== Bacteroides thetaiotaomicron BT_2504 – DUF4476 domain-containing protein ==

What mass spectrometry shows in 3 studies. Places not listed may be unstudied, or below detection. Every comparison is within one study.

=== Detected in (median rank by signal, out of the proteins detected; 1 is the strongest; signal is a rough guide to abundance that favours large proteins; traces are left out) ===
* cultured cells  rank 1200 of 1900 (1 study)

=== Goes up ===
* outer membrane vesicles from cultures of Bacteroides thetaiotaomicron VPI-5482; glucose-6-phosphate dehydrogenase (BT1221) deletion vs wild type: 1.8-fold (n=5)
* whole cells of Bacteroides thetaiotaomicron VPI-5482; rokA (glucokinase) deletion vs wild type: quantified only in Δglk (n=5)
* whole cells of Bacteroides thetaiotaomicron VPI-5482; rokA deletion in ppGpp0 background vs ppGpp0 alone: quantified only in Δglk ppGpp0 (n=6)